**At2g35010 (Thioredoxin O1, mitochondrial), Arabidopsis thaliana**

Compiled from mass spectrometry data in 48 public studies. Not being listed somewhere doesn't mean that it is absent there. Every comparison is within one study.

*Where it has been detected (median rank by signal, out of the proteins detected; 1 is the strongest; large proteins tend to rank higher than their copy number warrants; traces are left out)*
- cell suspension culture  no. 1000 of 4800 (1 study)
- cultured cells  no. 990 of 3500 (3 studies, 600 to 2000)
- root  no. 1500 of 6600 (5 studies, 1400 to 2500)
- dry seed  no. 1000 of 2800 (1 study)
- leaf  no. 1200 of 2900 (8 studies, middle half 1100 to 1200)
- seedling (Arabidopsis thaliana with Actinacidiphila bryophytorum)  no. 1200 of 2400 (1 study)
- leaf epidermis  no. 1500 of 3700 (1 study)
- seedling  no. 1600 of 4000 (15 studies, middle half 1000 to 1800)
- seedling (Arabidopsis thaliana with Actinacidiphila cocklensis)  no. 1200 of 2400 (1 study)
- leaf epidermis (Arabidopsis thaliana with Fusarium graminearum)  no. 1600 of 3600 (1 study)
- whole plant  no. 1800 of 4600 (5 studies, 810 to 2700)
- mature pollen  no. 1700 of 3700 (1 study)
- rosette  no. 2000 of 4600 (2 studies, 1700 to 2300)
- shoot  no. 2400 of 6000 (3 studies, 2300 to 2500)
- seed  no. 3000 of 7800 (1 study)

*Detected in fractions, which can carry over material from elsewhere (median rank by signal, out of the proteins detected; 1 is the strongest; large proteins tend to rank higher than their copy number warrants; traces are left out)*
- cell suspension culture, soluble fraction  no. 490 of 6000 (1 study)
- seed, monosomes  no. 1100 of 6300 (1 study)

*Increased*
- seeds of Arabidopsis thaliana Col-0; 48 h vs 26 h after imbibition: 2.1-fold (n=3)
- seeds of Arabidopsis thaliana accession Cvi-0; imbibed (48 h) vs after-ripened seeds, monosomal fraction: 2-fold (n=3)
- seeds of Arabidopsis thaliana accession Cvi-0 vs seeds of Arabidopsis thaliana accession Col-0; Cvi-0 vs Col-0, imbibed seeds, polysomal fraction: 2-fold (n=3)
- rof1 rof2 double mutant Arabidopsis thaliana seedlings vs wild-type Arabidopsis thaliana seedlings; rof1 rof2 double mutant vs wild type, both at 22 °C: 2-fold (n=3)

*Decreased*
- apoplastic cell wall-associated proteins extracted with CaCl2 from rosettes of Arabidopsis thaliana accession Col-0; cold acclimation vs non-acclimated: 1.7-fold (n=4)
- whole seedlings of Arabidopsis thaliana Col-0 grown 3 days in the dark; 72 h white light vs 0 h (etiolated): 2.8-fold (n=3)
- whole seedlings of Arabidopsis thaliana Col-0 grown 3 days in the dark; 96 h white light vs 0 h (etiolated): 2.3-fold (n=3)

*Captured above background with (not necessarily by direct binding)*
- mitochondria from flower buds of Arabidopsis thaliana expressing the IMTACT construct; IMTACT affinity-purified vs crude mitochondrial fraction, flower buds: 2.4-fold (n=4)
- streptavidin pull-downs of mitochondria from Arabidopsis thaliana root cell cultures; MTF BirA mitochondrial pull-down vs wild-type control pull-down: 2.9-fold (n=3)
- mRACE affinity purifications from Arabidopsis thaliana root cultures; mRACE pull-down of MTF-labelled mitochondria vs wild-type negative control, root cultures: 3-fold (n=3)